== Vitis vinifera VIT_19s0014g00290 (UDP-glucose 4,6-dehydratase) ==

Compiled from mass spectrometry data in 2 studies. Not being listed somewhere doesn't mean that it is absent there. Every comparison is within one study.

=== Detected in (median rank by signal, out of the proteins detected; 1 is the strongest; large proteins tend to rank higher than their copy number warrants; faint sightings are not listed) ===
- young leaf (Vitis vinifera with Grapevine red blotch virus): no. 650 of 2400 (1 study)
- berry mesocarp: no. 510 of 1400 (1 study)
- young leaf: no. 1100 of 2400 (1 study)
- leaf (Vitis vinifera with Grapevine red blotch virus): no. 1500 of 2400 (1 study)
- leaf petiole (Vitis vinifera with Grapevine red blotch virus): no. 2100 of 4000 (1 study)
- leaf petiole: no. 2600 of 3900 (1 study)